actP-I (Cation/acetate symporter ActP), Pseudomonas putida

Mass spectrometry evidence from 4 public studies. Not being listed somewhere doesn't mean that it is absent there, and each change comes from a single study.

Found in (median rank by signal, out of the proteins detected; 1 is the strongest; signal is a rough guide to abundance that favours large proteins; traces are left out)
cultured cells	rank 1000 of 2600 (3 studies, 720 to 1300)

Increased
engineered Pseudomonas putida KT2440 strain grown in M9 minimal medium | L-malate added to D-alanine vs D-alanine alone | 1.6× (n=3)
Pseudomonas putida KT2440 strain HGL0500 cultured in M9 glucose medium | isoprenol vs no isoprenol | 2.3× (n=3)

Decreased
Pseudomonas putida KT2440 strain HGL0638 cultured in M9 glucose medium | isoprenol vs no isoprenol | 2.7× (n=3)
Pseudomonas putida KT2440 cells | 50 uM PQQ vs DMSO, start-phase culture | 1.7× (n=4)